ANKRD28, Ankyrin repeat domain 28 in Sus scrofa

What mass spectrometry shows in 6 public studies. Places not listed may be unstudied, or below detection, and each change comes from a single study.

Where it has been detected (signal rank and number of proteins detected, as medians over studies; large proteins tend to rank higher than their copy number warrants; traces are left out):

pancreatic ductal organoids — #2700 of 8300 (1 study)
pituitary gland — #3000 of 6400 (1 study)
caudate nucleus — #2800 of 5100 (1 study)
pancreas — #3600 of 6500 (2 studies, 3500 to 3600)

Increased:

longissimus dorsi muscle of large-body Lijiang pigs; 6 months vs 0 months old, large-body Lijiang pigs: 2.4-fold (n=3)